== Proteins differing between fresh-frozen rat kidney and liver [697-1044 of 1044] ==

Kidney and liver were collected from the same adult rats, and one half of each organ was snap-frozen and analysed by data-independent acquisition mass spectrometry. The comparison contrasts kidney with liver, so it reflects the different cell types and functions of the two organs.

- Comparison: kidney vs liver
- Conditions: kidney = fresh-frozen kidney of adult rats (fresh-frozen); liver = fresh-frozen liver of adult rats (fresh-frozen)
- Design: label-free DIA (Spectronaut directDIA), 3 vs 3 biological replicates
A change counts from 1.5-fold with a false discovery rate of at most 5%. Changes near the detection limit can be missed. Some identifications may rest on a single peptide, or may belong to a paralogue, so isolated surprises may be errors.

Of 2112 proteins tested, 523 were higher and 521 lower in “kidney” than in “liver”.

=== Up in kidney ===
- Pdhx Dihydrolipoamide acetyltransferase component of pyruvate dehydrogenase complex | 1.9-fold, 3/3 agree
- Sdhb Succinate dehydrogenase [ubiquinone] iron-sulfur subunit, mitochondrial | 1.9-fold, 3/3 agree
- Mgst3 Microsomal glutathione S-transferase 3 | 1.9-fold, 2/2 agree
- Lum Lumican | 1.9-fold, 3/3 agree
- Anxa4 Annexin | 1.9-fold, 3/3 agree
- Decr2 Peroxisomal 2,4-dienoyl-CoA reductase [(3E)-enoyl-CoA-producing] | 1.9-fold, 3/3 agree
- Ndufb10 NADH dehydrogenase [ubiquinone] 1 beta subcomplex subunit 10 | 1.9-fold, 3/3 agree
- Tubb4a | 1.9-fold, 2/2 agree
- Lamtor5 Ragulator complex protein LAMTOR5 | 1.9-fold, 2/2 agree
- Ndufa9 NADH dehydrogenase [ubiquinone] 1 alpha subcomplex subunit 9, mitochondrial | 1.9-fold, 3/3 agree
- Ndufa3-ps3 NADH dehydrogenase [ubiquinone] 1 alpha subcomplex subunit 3 | 1.9-fold, 3/3 agree
- Ndufc2 | 1.9-fold, 2/2 agree
- Ndufa8 NADH dehydrogenase [ubiquinone] 1 alpha subcomplex subunit 8 | 1.9-fold, 3/3 agree
- Sfxn1 | 1.8-fold, 3/3 agree
- Coa3 Cytochrome c oxidase assembly factor 3 | 1.8-fold, 3/3 agree
- Actn4 Alpha-actinin-4 | 1.8-fold, 3/3 agree
- Uqcr10 Complex III subunit 9 | 1.8-fold, 2/2 agree
- Immt MICOS complex subunit MIC60 | 1.8-fold, 3/3 agree
- Plpbp Pyridoxal phosphate homeostasis protein | 1.8-fold, 3/3 agree
- Itgb1 Integrin beta | 1.8-fold, 3/3 agree
- Ndufb4 NADH dehydrogenase [ubiquinone] 1 beta subcomplex subunit 4 | 1.8-fold, 3/3 agree
- H1-0 Histone H1.0 | 1.8-fold, 3/3 agree
- Bgn Biglycan | 1.8-fold, 3/3 agree
- Ndufa5 NADH dehydrogenase [ubiquinone] 1 alpha subcomplex subunit 5 | 1.8-fold, 3/3 agree
- Pafah1b2 Platelet-activating factor acetylhydrolase IB subunit alpha2 | 1.8-fold, 2/2 agree
- Ndufb9 NADH dehydrogenase [ubiquinone] 1 beta subcomplex subunit 9 | 1.8-fold, 3/3 agree
- Mapk3 Mitogen-activated protein kinase 3 | 1.8-fold, 2/2 agree
- Flna | 1.8-fold, 3/3 agree
- Pm20d1 N-fatty-acyl-amino acid synthase/hydrolase PM20D1 | 1.8-fold, 3/3 agree
- Rab5c small monomeric GTPase | 1.8-fold, 3/3 agree
- Ephx2 Bifunctional epoxide hydrolase 2 | 1.8-fold, 3/3 agree
- Ppp5c Serine/threonine-protein phosphatase 5 | 1.8-fold, 2/2 agree
- Mat2b Methionine adenosyltransferase 2 subunit beta | 1.8-fold, 2/2 agree
- Ndufs2 NADH dehydrogenase [ubiquinone] iron-sulfur protein 2, mitochondrial | 1.8-fold, 3/3 agree
- Pacsin2 Protein kinase C and casein kinase substrate in neurons 2 protein | 1.8-fold, 3/3 agree
- Uqcrc1 Cytochrome b-c1 complex subunit 1, mitochondrial | 1.8-fold, 3/3 agree
- Mapre1 Microtubule-associated protein RP/EB family member 1 | 1.8-fold, 3/3 agree
- Kif5b Kinesin-1 heavy chain | 1.8-fold, 3/3 agree
- Tubb3 Tubulin beta-3 chain | 1.8-fold, 3/3 agree
- Ndufa13 NADH dehydrogenase [ubiquinone] 1 alpha subcomplex subunit 13 | 1.8-fold, 3/3 agree
- Atp5mk ATP synthase F(0) complex subunit k, mitochondrial | 1.8-fold, 3/3 agree
- Ndufa7 NADH dehydrogenase [ubiquinone] 1 alpha subcomplex subunit 7 | 1.8-fold, 3/3 agree
- Septin2 Septin-2 | 1.8-fold, 3/3 agree
- Cox4i1 Cytochrome c oxidase subunit 4 isoform 1, mitochondrial | 1.7-fold, 3/3 agree
- Hp1bp3 Heterochromatin protein 1-binding protein 3 | 1.7-fold, 3/3 agree
- Acsf3 Acyl-CoA synthetase family member 3 | 1.7-fold, 3/3 agree
- Cyc1 Cytochrome c-1 | 1.7-fold, 3/3 agree
- Rac1 Ras-related C3 botulinum toxin substrate 1 | 1.7-fold, 3/3 agree
- Ndufa2 NADH dehydrogenase [ubiquinone] 1 alpha subcomplex subunit 2 | 1.7-fold, 3/3 agree
- Samm50 Sorting and assembly machinery component 50 homolog | 1.7-fold, 3/3 agree
- Snx1 Sorting nexin-1 | 1.7-fold, 3/3 agree
- Rab7a Ras-related protein Rab-7a | 1.7-fold, 3/3 agree
- Fahd1 Oxaloacetate tautomerase FAHD1, mitochondrial | 1.7-fold, 3/3 agree
- Slc16a1 Monocarboxylate transporter 1 | 1.7-fold, 2/2 agree
- Ndufs8 NADH dehydrogenase [ubiquinone] iron-sulfur protein 8, mitochondrial | 1.7-fold, 3/3 agree
- Ap3b1 AP-3 complex subunit beta | 1.7-fold, 3/3 agree
- Dync1h1 Cytoplasmic dynein 1 heavy chain 1 | 1.7-fold, 3/3 agree
- Sdha Succinate dehydrogenase [ubiquinone] flavoprotein subunit, mitochondrial | 1.7-fold, 3/3 agree
- Uqcrc2 Cytochrome b-c1 complex subunit 2, mitochondrial | 1.7-fold, 3/3 agree
- H1-1 Histone H1.1 | 1.7-fold, 3/3 agree
- Mpc2 Mitochondrial pyruvate carrier 2 | 1.7-fold, 2/2 agree
- Pgm2 Phosphoglucomutase 2 | 1.7-fold, 2/2 agree
- Tmod3 Tropomodulin 3 | 1.7-fold, 2/2 agree
- Ilk Scaffold protein ILK | 1.7-fold, 3/3 agree
- Tufm Elongation factor Tu, mitochondrial | 1.7-fold, 3/3 agree
- Tmpo | 1.7-fold, 3/3 agree
- Nnt NAD(P) transhydrogenase, mitochondrial | 1.7-fold, 3/3 agree
- Ndufb6 NADH dehydrogenase [ubiquinone] 1 beta subcomplex subunit 6 | 1.7-fold, 2/2 agree
- Tuba4a Tubulin alpha-4A chain | 1.7-fold, 3/3 agree
- Lrpprc Leucine-rich PPR motif-containing protein, mitochondrial | 1.7-fold, 3/3 agree
- Des Desmin | 1.7-fold, 3/3 agree
- Wdr1 WD repeat-containing protein 1 | 1.7-fold, 3/3 agree
- Fis1 Mitochondrial fission 1 protein | 1.7-fold, 3/3 agree
- G6pc1 Glucose-6-phosphatase catalytic subunit 1 | 1.7-fold, 3/3 agree
- Banf1 Barrier-to-autointegration factor | 1.7-fold, 3/3 agree
- Cyfip2 Cytoplasmic FMR1-interacting protein | 1.7-fold, 3/3 agree
- Ndufb8 | 1.7-fold, 3/3 agree
- Hras GTPase HRas | 1.7-fold, 3/3 agree
- Uqcrfs1 Cytochrome b-c1 complex subunit Rieske, mitochondrial | 1.7-fold, 3/3 agree
- Ndufb11 NADH dehydrogenase [ubiquinone] 1 beta subcomplex subunit 11, mitochondrial | 1.7-fold, 2/2 agree
- LOC100361008 Cytochrome c oxidase subunit 5A, mitochondrial | 1.7-fold, 2/2 agree
- Ndufa12 NADH dehydrogenase [ubiquinone] 1 alpha subcomplex subunit 12 | 1.7-fold, 3/3 agree
- Uqcrh Cytochrome b-c1 complex subunit 6, mitochondrial | 1.7-fold, 3/3 agree
- Lyrm4 LYR motif containing 4 | 1.7-fold, 2/2 agree
- Myo1d Unconventional myosin-Id | 1.7-fold, 3/3 agree
- Uqcrq Cytochrome b-c1 complex subunit 8 | 1.7-fold, 2/2 agree
- Bpnt1 3'(2'),5'-bisphosphate nucleotidase 1 | 1.7-fold, 3/3 agree
- Gnas Guanine nucleotide-binding protein G(s) subunit alpha isoforms short | 1.7-fold, 3/3 agree
- Cox5b Cytochrome c oxidase subunit 5B, mitochondrial | 1.7-fold, 3/3 agree
- Mt-co2 Cytochrome c oxidase subunit 2 | 1.7-fold, 3/3 agree
- Abhd11 sn-1-specific diacylglycerol lipase ABHD11 | 1.7-fold, 2/2 agree
- Vps29 Vacuolar protein sorting-associated protein 29 | 1.6-fold, 3/3 agree
- Cul1 Cullin 1 | 1.6-fold, 2/2 agree
- Akr1c1 Aldo-keto reductase family 1, member C1 | 1.6-fold, 3/3 agree
- Rap1a Ras-related protein Rap-1A | 1.6-fold, 3/3 agree
- H3-3b Histone H3.3 | 1.6-fold, 2/2 agree
- Vim Vimentin | 1.6-fold, 3/3 agree
- Fscn1 Fascin | 1.6-fold, 2/2 agree
- Picalm Phosphatidylinositol binding clathrin assembly protein | 1.6-fold, 3/3 agree
- Eea1 Early endosome antigen 1 | 1.6-fold, 3/3 agree
- Atp5f1c ATP synthase F(1) complex subunit gamma, mitochondrial | 1.6-fold, 3/3 agree
- Tuba1a Tubulin alpha-1A chain | 1.6-fold, 3/3 agree
- Hsdl2 Hydroxysteroid dehydrogenase-like protein 2 | 1.6-fold, 3/3 agree
- Npepps Aminopeptidase | 1.6-fold, 3/3 agree
- Rap1b Ras-related protein Rap-1b | 1.6-fold, 3/3 agree
- Rab1A Ras-related protein Rab-1A | 1.6-fold, 3/3 agree
- Clybl Citramalyl-CoA lyase, mitochondrial | 1.6-fold, 3/3 agree
- Tagln Transgelin | 1.6-fold, 3/3 agree
- Cdc42 Cell division control protein 42 homolog | 1.6-fold, 3/3 agree
- Ndufs6 NADH dehydrogenase [ubiquinone] iron-sulfur protein 6, mitochondrial | 1.6-fold, 3/3 agree
- Anxa11 Annexin | 1.6-fold, 3/3 agree
- Mylk Myosin light chain kinase, smooth muscle | 1.6-fold, 2/2 agree
- Rhoa Transforming protein RhoA | 1.6-fold, 3/3 agree
- Psmb5 Proteasome subunit beta | 1.6-fold, 3/3 agree
- H4c2 Histone H4 | 1.6-fold, 3/3 agree
- Parva Alpha-parvin | 1.6-fold, 3/3 agree
- Dync1i2 Cytoplasmic dynein 1 intermediate chain 2 | 1.6-fold, 3/3 agree
- Dlst Dihydrolipoyllysine-residue succinyltransferase component of 2-oxoglutarate dehydrogenase complex, mitochondrial | 1.6-fold, 3/3 agree
- Atp5pb ATP synthase peripheral stalk subunit b, mitochondrial | 1.6-fold, 3/3 agree
- Bsg Basigin | 1.6-fold, 3/3 agree
- Nfs1 Cysteine desulfurase | 1.6-fold, 3/3 agree
- Nat8 N-acetyltransferase 8 | 1.6-fold, 2/2 agree
- Hsbp1 Heat shock factor-binding protein 1 | 1.6-fold, 2/2 agree
- Rab14 Ras-related protein Rab-14 | 1.6-fold, 3/3 agree
- Gsr Glutathione reductase | 1.6-fold, 3/3 agree
- Atp5mf ATP synthase F(0) complex subunit f, mitochondrial | 1.6-fold, 2/2 agree
- Actb Actin, cytoplasmic 1 | 1.6-fold, 3/3 agree
- Cox6c2 Cytochrome c oxidase subunit 6C-2 | 1.6-fold, 3/3 agree
- Ywhah 14-3-3 protein eta | 1.6-fold, 3/3 agree
- Mapk1 Mitogen-activated protein kinase 1 | 1.6-fold, 2/2 agree
- Gdi2 Rab GDP dissociation inhibitor beta | 1.6-fold, 3/3 agree
- Cox5a Cytochrome c oxidase subunit 5A, mitochondrial | 1.6-fold, 3/3 agree
- Vamp3 Vesicle-associated membrane protein 3 | 1.6-fold, 2/2 agree
- Eif4g2 Eukaryotic translation initiation factor 4 gamma 2 | 1.6-fold, 3/3 agree
- Dnm1l Dynamin-1-like protein | 1.6-fold, 3/3 agree
- Ap2s1 AP-2 complex subunit sigma | 1.6-fold, 2/2 agree
- Vps35 Vacuolar protein sorting-associated protein 35 | 1.6-fold, 3/3 agree
- Pgam2 Phosphoglycerate mutase 2 | 1.6-fold, 3/3 agree
- Hmgb1 High mobility group protein B1 | 1.6-fold, 3/3 agree
- Ap2a2 AP-2 complex subunit alpha-2 | 1.6-fold, 3/3 agree
- Hmgb3 High mobility group box 3 like 1 | 1.6-fold, 2/2 agree
- Tomm22 Mitochondrial import receptor subunit TOM22 homolog | 1.5-fold, 3/3 agree
- ENSRNOG00000066942 | 1.5-fold, 3/3 agree
- Sfxn1 Sideroflexin-1 | 1.5-fold, 3/3 agree
- Ak3 GTP:AMP phosphotransferase AK3, mitochondrial | 1.5-fold, 3/3 agree
- Uqcrb Cytochrome b-c1 complex subunit 7 | 1.5-fold, 3/3 agree
- Get3 ATPase Get3 | 1.5-fold, 3/3 agree
- Arf3/Arf1 ADP-ribosylation factor 3 | 1.5-fold, 3/3 agree
- Acta2 Actin, aortic smooth muscle | 1.5-fold, 3/3 agree
- Lamtor1 Ragulator complex protein LAMTOR1 | 1.5-fold, 3/3 agree
- Mccc2 Methylcrotonoyl-CoA carboxylase beta chain, mitochondrial | 1.5-fold, 3/3 agree
- Cox6a1 Cytochrome c oxidase subunit 6A1, mitochondrial | 1.5-fold, 3/3 agree
- Pgam1 Phosphoglycerate mutase 1 | 1.5-fold, 3/3 agree
- Mccc1 Methylcrotonoyl-CoA carboxylase subunit alpha, mitochondrial | 1.5-fold, 3/3 agree
- Arpc3 Actin-related protein 2/3 complex subunit 3 | 1.5-fold, 3/3 agree
- Ywhab 14-3-3 protein beta/alpha | 1.5-fold, 3/3 agree
- Mesd LRP chaperone MESD | 1.5-fold, 3/3 agree
- Tln1 Talin 1 | 1.5-fold, 3/3 agree
- Gldc | 1.5-fold, 3/3 agree
- Fbp1 Fructose-1,6-bisphosphatase 1 | 1.5-fold, 3/3 agree
- Kgd4 Alpha-ketoglutarate dehydrogenase subunit 4 | 1.5-fold, 3/3 agree
- Arhgdib Rho GDP dissociation inhibitor beta | 1.5-fold, 2/2 agree
- Atp5mg ATP synthase F(0) complex subunit g, mitochondrial | 1.5-fold, 3/3 agree
- Arpc5l Actin-related protein 2/3 complex subunit 5-like protein | 1.5-fold, 2/2 agree
- Aldh1a1 Aldehyde dehydrogenase 1A1 | 1.5-fold, 3/3 agree
- Kctd12 Potassium channel tetramerization domain containing 12 | 1.5-fold, 3/3 agree
- Rab8a Ras-related protein Rab-8A | 1.5-fold, 3/3 agree
- Yes1 | 1.5-fold, 3/3 agree
- Ap1b1 AP complex subunit beta | 1.5-fold, 3/3 agree
- Aga N(4)-(Beta-N-acetylglucosaminyl)-L-asparaginase | 1.5-fold, 3/3 agree
- Nme2 Nucleoside diphosphate kinase B | 1.5-fold, 3/3 agree
- Septin6 Septin | 1.5-fold, 3/3 agree
- Anxa7 Annexin | 1.5-fold, 3/3 agree

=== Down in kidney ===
- Acadsb Short/branched chain specific acyl-CoA dehydrogenase, mitochondrial | 1.9-fold, 3/3 agree
- Lap3 Cytosol aminopeptidase | 1.9-fold, 3/3 agree
- Selenbp1 Methanethiol oxidase | 1.9-fold, 3/3 agree
- Rps21 Small ribosomal subunit protein eS21 | 1.9-fold, 3/3 agree
- Comt Catechol O-methyltransferase | 1.9-fold, 3/3 agree
- Cast Calpastatin | 1.9-fold, 3/3 agree
- Dhrs1 Dehydrogenase/reductase 1 | 1.9-fold, 3/3 agree
- Gas2 Growth arrest-specific protein 2 | 1.9-fold, 2/2 agree
- Rpl24 Large ribosomal subunit protein eL24 | 1.9-fold, 3/3 agree
- Rpl12 Large ribosomal subunit protein uL11 | 1.9-fold, 3/3 agree
- Eci2 Enoyl-CoA delta isomerase 2 | 1.9-fold, 3/3 agree
- Mtdh Protein LYRIC | 1.9-fold, 3/3 agree
- Rpl13 Large ribosomal subunit protein eL13 | 1.9-fold, 3/3 agree
- Psmf1 Proteasome inhibitor PI31 subunit | 1.9-fold, 2/2 agree
- Fmo3 Flavin-containing monooxygenase 3 | 1.9-fold, 3/3 agree
- Dcaf8 DDB1- and CUL4-associated factor 8 | 1.9-fold, 2/2 agree
- Rpl17 Large ribosomal subunit protein uL22 | 1.9-fold, 3/3 agree
- Slc25a15 Mitochondrial ornithine transporter 1 | 1.9-fold, 3/3 agree
- Adi1 Acireductone dioxygenase | 1.9-fold, 3/3 agree
- Rpl23a Large ribosomal subunit protein uL23 | 1.9-fold, 3/3 agree
- Bag3 | 1.9-fold, 2/2 agree
- Acads Short-chain specific acyl-CoA dehydrogenase, mitochondrial | 1.8-fold, 3/3 agree
- Rps28 Small ribosomal subunit protein eS28 | 1.8-fold, 2/2 agree
- Acad10 | 1.8-fold, 3/3 agree
- Dnajb11 DnaJ homolog subfamily B member 11 | 1.8-fold, 3/3 agree
- Slc25a13 Electrogenic aspartate/glutamate antiporter SLC25A13, mitochondrial | 1.8-fold, 3/3 agree
- Afmid Kynurenine formamidase | 1.8-fold, 3/3 agree
- Rps29 Small ribosomal subunit protein uS14 | 1.8-fold, 3/3 agree
- Rpl38 Large ribosomal subunit protein eL38 | 1.8-fold, 3/3 agree
- Mdp1 Magnesium-dependent phosphatase 1 | 1.8-fold, 3/3 agree
- Lman2 Lectin, mannose-binding 2 | 1.8-fold, 3/3 agree
- Cyp4a3 Cytochrome P450, family 4, subfamily a, polypeptide 3 | 1.8-fold, 3/3 agree
- Sec23a Protein transport protein SEC23 | 1.8-fold, 3/3 agree
- Ddi2 DNA damage inducible 1 homolog 2 | 1.8-fold, 2/2 agree
- Apoe Apolipoprotein E | 1.8-fold, 3/3 agree
- LOC134480579 Large ribosomal subunit protein eL21 | 1.8-fold, 3/3 agree
- Acp6 Acid phosphatase 6, lysophosphatidic | 1.8-fold, 3/3 agree
- Eif2s3y Eukaryotic translation initiation factor 2 subunit 3, Y-linked | 1.8-fold, 2/2 agree
- Rpl27 Large ribosomal subunit protein eL27 | 1.8-fold, 3/3 agree
- Sec22b Vesicle-trafficking protein SEC22b | 1.8-fold, 3/3 agree
- Rpl23 Large ribosomal subunit protein uL14 | 1.8-fold, 3/3 agree
- Rps5 Small ribosomal subunit protein uS7 | 1.8-fold, 3/3 agree
- Cbs Cystathionine beta-synthase | 1.8-fold, 3/3 agree
- Gmppa Mannose-1-phosphate guanylyltransferase regulatory subunit alpha | 1.8-fold, 2/2 agree
- Hmgn5 High mobility group nucleosome-binding domain-containing protein 5 | 1.8-fold, 3/3 agree
- Rpl13a Large ribosomal subunit protein uL13 | 1.8-fold, 3/3 agree
- Iqgap2 IQ motif containing GTPase activating protein 2 | 1.8-fold, 3/3 agree
- Acsl4 Long-chain-fatty-acid--CoA ligase 4 | 1.8-fold, 2/2 agree
- Eprs1 Bifunctional glutamate/proline--tRNA ligase | 1.8-fold, 3/3 agree
- Tf Serotransferrin | 1.8-fold, 3/3 agree
- Alad Delta-aminolevulinic acid dehydratase | 1.8-fold, 3/3 agree
- Atox1 Copper transport protein ATOX1 | 1.8-fold, 3/3 agree
- Fau Small ribosomal subunit protein eS30 | 1.8-fold, 2/2 agree
- Enpp1 Ectonucleotide pyrophosphatase/phosphodiesterase family member 1 | 1.8-fold, 2/2 agree
- Rpl4 Large ribosomal subunit protein uL4 | 1.8-fold, 3/3 agree
- Bcap31 B-cell receptor-associated protein | 1.8-fold, 3/3 agree
- Pah Phenylalanine-4-hydroxylase | 1.8-fold, 3/3 agree
- Pycr3 | 1.7-fold, 2/2 agree
- Rpl5 Large ribosomal subunit protein uL18 | 1.7-fold, 3/3 agree
- Mcu Calcium uniporter protein | 1.7-fold, 2/2 agree
- Rps3a Small ribosomal subunit protein eS1 | 1.7-fold, 3/3 agree
- Oscp1 | 1.7-fold, 3/3 agree
- Rps17 Small ribosomal subunit protein eS17 | 1.7-fold, 3/3 agree
- Rpl18 Large ribosomal subunit protein eL18 | 1.7-fold, 3/3 agree
- Xpo7 Exportin 7 | 1.7-fold, 2/2 agree
- Chdh Choline dehydrogenase, mitochondrial | 1.7-fold, 3/3 agree
- Ugdh UDP-glucose 6-dehydrogenase | 1.7-fold, 3/3 agree
- Tst Thiosulfate sulfurtransferase | 1.7-fold, 3/3 agree
- Rpl14 Large ribosomal subunit protein eL14 | 1.7-fold, 3/3 agree
- Ufm1 Ubiquitin-fold modifier 1 | 1.7-fold, 3/3 agree
- Rps20 Small ribosomal subunit protein uS10 | 1.7-fold, 3/3 agree
- Rps12l12 40S ribosomal protein S12 | 1.7-fold, 3/3 agree
- Rad23b UV excision repair protein RAD23 homolog B | 1.7-fold, 3/3 agree
- Rps8 Small ribosomal subunit protein eS8 | 1.7-fold, 3/3 agree
- Ttc36 Tetratricopeptide repeat protein 36 | 1.7-fold, 3/3 agree
- Rpl8 Large ribosomal subunit protein uL2 | 1.7-fold, 3/3 agree
- Psme1 Proteasome activator complex subunit 1 | 1.7-fold, 3/3 agree
- Mal2 MAL2A | 1.7-fold, 3/3 agree
- Mt-nd5 NADH-ubiquinone oxidoreductase chain 5 | 1.7-fold, 2/2 agree
- Rps19 Small ribosomal subunit protein eS19 | 1.7-fold, 3/3 agree
- Gmppb | 1.7-fold, 3/3 agree
- Hibch 3-hydroxyisobutyryl-CoA hydrolase, mitochondrial | 1.7-fold, 3/3 agree
- Rps2 Small ribosomal subunit protein uS5 | 1.7-fold, 3/3 agree
- Rps15 Small ribosomal subunit protein uS19 | 1.7-fold, 3/3 agree
- Eef2 Elongation factor 2 | 1.7-fold, 3/3 agree
- Rplp0 Large ribosomal subunit protein uL10 | 1.7-fold, 3/3 agree
- Cad Multifunctional protein CAD | 1.7-fold, 3/3 agree
- Rpl19 Large ribosomal subunit protein eL19 | 1.7-fold, 3/3 agree
- A1i3 Alpha-1-inhibitor 3 | 1.7-fold, 3/3 agree
- Rpl27a Large ribosomal subunit protein uL15 | 1.7-fold, 3/3 agree
- Sorbs2 Sorbin and SH3 domain-containing protein 2 | 1.7-fold, 3/3 agree
- Rps6 Small ribosomal subunit protein eS6 | 1.7-fold, 3/3 agree
- Eef1b2 Elongation factor 1-beta | 1.7-fold, 3/3 agree
- Gfpt1 Glutamine--fructose-6-phosphate aminotransferase [isomerizing] 1 | 1.7-fold, 2/2 agree
- Adhfe1 Hydroxyacid-oxoacid transhydrogenase, mitochondrial | 1.7-fold, 3/3 agree
- Rpl10a Large ribosomal subunit protein uL1 | 1.7-fold, 3/3 agree
- Rps24 Small ribosomal subunit protein eS24 | 1.7-fold, 3/3 agree
- Rps7 Small ribosomal subunit protein eS7 | 1.7-fold, 3/3 agree
- Sord Sorbitol dehydrogenase | 1.7-fold, 3/3 agree
- Emc2 ER membrane protein complex subunit 2 | 1.7-fold, 2/2 agree
- Rpl6 Large ribosomal subunit protein eL6 | 1.7-fold, 3/3 agree
- Rpl3 Large ribosomal subunit protein uL3 | 1.6-fold, 3/3 agree
- Gcat Glycine C-acetyltransferase | 1.6-fold, 3/3 agree
- Hadh Hydroxyacyl-coenzyme A dehydrogenase, mitochondrial | 1.6-fold, 3/3 agree
- Acad9 Complex I assembly factor ACAD9, mitochondrial | 1.6-fold, 3/3 agree
- Hagh Hydroxyacylglutathione hydrolase, mitochondrial | 1.6-fold, 3/3 agree
- Prdx1 Peroxiredoxin-1 | 1.6-fold, 3/3 agree
- Rpl11 Large ribosomal subunit protein uL5 | 1.6-fold, 3/3 agree
- Mtap S-methyl-5'-thioadenosine phosphorylase | 1.6-fold, 2/2 agree
- Tfrc Transferrin receptor protein 1 | 1.6-fold, 3/3 agree
- Rps26 Small ribosomal subunit protein eS26 | 1.6-fold, 2/2 agree
- AABR07016623.1 Large ribosomal subunit protein eL28 | 1.6-fold, 3/3 agree
- Eif2a Eukaryotic translation initiation factor 2A | 1.6-fold, 2/2 agree
- Rpl7a Large ribosomal subunit protein eL8 | 1.6-fold, 3/3 agree
- Anxa3 Annexin A3 | 1.6-fold, 3/3 agree
- Canx Calnexin | 1.6-fold, 3/3 agree
- Rpl32 Large ribosomal subunit protein eL32 | 1.6-fold, 3/3 agree
- Rpl7 Large ribosomal subunit protein uL30 | 1.6-fold, 3/3 agree
- Cnpy2 Canopy FGF signaling regulator 2 | 1.6-fold, 3/3 agree
- Rps4x Small ribosomal subunit protein eS4 | 1.6-fold, 3/3 agree
- Stau1 Double-stranded RNA-binding protein Staufen homolog 1 | 1.6-fold, 2/2 agree
- Tmed2 Transmembrane emp24 domain-containing protein 2 | 1.6-fold, 3/3 agree
- Pcbd1 Pterin-4-alpha-carbinolamine dehydratase | 1.6-fold, 2/2 agree
- Rpl22 Large ribosomal subunit protein eL22 | 1.6-fold, 3/3 agree
- Nampt Nicotinamide phosphoribosyltransferase | 1.6-fold, 3/3 agree
- Slc2a2 Solute carrier family 2, facilitated glucose transporter member 2 | 1.6-fold, 2/2 agree
- Gars1 Glycine--tRNA ligase | 1.6-fold, 3/3 agree
- Rplp1 Large ribosomal subunit protein P1 | 1.6-fold, 3/3 agree
- Pgd 6-phosphogluconate dehydrogenase, decarboxylating | 1.6-fold, 3/3 agree
- Rpl26 Large ribosomal subunit protein uL24 | 1.6-fold, 3/3 agree
- Rps25 Small ribosomal subunit protein eS25 | 1.6-fold, 3/3 agree
- Rpl22l1 | 1.6-fold, 3/3 agree
- Anxa6 Annexin | 1.6-fold, 3/3 agree
- Rpl9 Large ribosomal subunit protein uL6 | 1.6-fold, 3/3 agree
- Plg Plasminogen | 1.6-fold, 3/3 agree
- Rpl10l | 1.6-fold, 3/3 agree
- Mtch2 Mitochondrial carrier 2 | 1.6-fold, 3/3 agree
- Kpna4 Karyopherin subunit alpha 4 | 1.6-fold, 2/2 agree
- Kif13b Kinesin family member 13B | 1.6-fold, 3/3 agree
- Mogs Mannosyl-oligosaccharide glucosidase | 1.6-fold, 3/3 agree
- Pls3 Plastin-3 | 1.6-fold, 3/3 agree
- Hsd17b12 Very-long-chain 3-oxoacyl-CoA reductase | 1.6-fold, 2/2 agree
- Igtp Interferon gamma induced GTPase | 1.6-fold, 3/3 agree
- Fga Fibrinogen alpha chain | 1.6-fold, 3/3 agree
- Rps11 Small ribosomal subunit protein uS17 | 1.6-fold, 3/3 agree
- Sec24c SEC24 homolog C, COPII coat complex component | 1.6-fold, 3/3 agree
- Mydgf Myeloid-derived growth factor | 1.6-fold, 3/3 agree
- Rpsa Small ribosomal subunit protein uS2 | 1.5-fold, 3/3 agree
- Psmd9 26S proteasome non-ATPase regulatory subunit 9 | 1.5-fold, 3/3 agree
- C1h19orf12 Similar to human chromosome 19 open reading frame 12 | 1.5-fold, 2/2 agree
- Naxd ATP-dependent (S)-NAD(P)H-hydrate dehydratase | 1.5-fold, 3/3 agree
- Mlycd Malonyl-CoA decarboxylase, mitochondrial | 1.5-fold, 3/3 agree
- Coq3 Ubiquinone biosynthesis O-methyltransferase, mitochondrial | 1.5-fold, 3/3 agree
- Pir Pirin | 1.5-fold, 2/2 agree
- Eif5 Eukaryotic translation initiation factor 5 | 1.5-fold, 3/3 agree
- Rpl37a Large ribosomal subunit protein eL43 | 1.5-fold, 2/2 agree
- Suox Sulfite oxidase, mitochondrial | 1.5-fold, 3/3 agree
- Fgg Fibrinogen gamma chain | 1.5-fold, 3/3 agree
- Cdk5rap3 CDK5 regulatory subunit-associated protein 3 | 1.5-fold, 2/2 agree
- Rack1 Small ribosomal subunit protein RACK1 | 1.5-fold, 3/3 agree
- Sepsecs | 1.5-fold, 3/3 agree
- Rpl34 Large ribosomal subunit protein eL34 | 1.5-fold, 2/2 agree
- Ech1 Delta(3,5)-Delta(2,4)-dienoyl-CoA isomerase, mitochondrial | 1.5-fold, 3/3 agree
- Itih2 Inter-alpha-trypsin inhibitor heavy chain 2 | 1.5-fold, 3/3 agree
- Rpl10-ps14 Ribosomal protein L10, pseudogene 14 | 1.5-fold, 3/3 agree
- Fdx1 Adrenodoxin, mitochondrial | 1.5-fold, 2/2 agree
- Tfg Trafficking from ER to golgi regulator | 1.5-fold, 3/3 agree
- Dnaja1 DnaJ homolog subfamily A member 1 | 1.5-fold, 3/3 agree
- Rps3 Small ribosomal subunit protein uS3 | 1.5-fold, 3/3 agree
- Rpl15 Large ribosomal subunit protein eL15 | 1.5-fold, 3/3 agree
- Rps13 Small ribosomal subunit protein uS15 | 1.5-fold, 3/3 agree
- Hgd Homogentisate 1,2-dioxygenase | 1.5-fold, 3/3 agree
- Rps18 Small ribosomal subunit protein uS13 | 1.5-fold, 3/3 agree
- Tmed10 Transmembrane emp24 domain-containing protein 10 | 1.5-fold, 3/3 agree
- Pabpc1 Polyadenylate-binding protein 1 | 1.5-fold, 3/3 agree